**Mus musculus Glycosyltransferase 1 domain-containing protein 1 (Glt1d1) [A4FUP9]**

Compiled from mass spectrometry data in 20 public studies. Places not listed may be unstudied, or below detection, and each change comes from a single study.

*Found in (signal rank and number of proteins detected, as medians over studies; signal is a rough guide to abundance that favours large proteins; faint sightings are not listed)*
- quadriceps muscle	no. 260 of 4000 (1 study)
- cerebellum	no. 2500 of 6300 (2 studies, 2000 to 3100)
- striatum	no. 4200 of 7700 (2 studies, 2500 to 5900)
- liver	no. 4300 of 6400 (13 studies, middle half 3000 to 4700)
- brain	no. 6200 of 10000 (2 studies, 6200 to 6300)
- kidney	no. 6700 of 11000 (1 study)

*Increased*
- mouse embryonic fibroblasts and early iPSC colonies during reprogramming with Yamanaka factors; day 3 vs day 0 of reprogramming, wild-type: quantified only in WT day 3 (n=3)

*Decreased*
- mouse embryonic fibroblasts and early iPSC colonies during reprogramming with Yamanaka factors; CYLD-deficient vs wild-type, day 4 of reprogramming: 2.3× (n=3)
- liver of mice; CDAHFD vs regular chow: 1.6× (n=6)
- liver of male C57BL/6 mice; CCl4 vs olive oil control: 1.4× (n=3)

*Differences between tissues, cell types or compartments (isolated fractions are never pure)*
- Mus musculus nuclear extract; kidney vs liver, ZT4: 3.2× lower (n=3)
- Mus musculus nuclear extract; kidney vs liver, ZT7: 2× lower (n=3)
- Mus musculus nuclear extract; kidney vs liver, ZT10: quantified only in Liver ZT10 (n=3)
- Mus musculus; liver vs brain: 1.4× higher (n=2)
- Mus musculus nuclear extract; lung vs liver, ZT7: quantified only in Liver ZT7 (n=3)
- Mus musculus nuclear extract; lung vs liver, ZT10: quantified only in Liver ZT10 (n=3)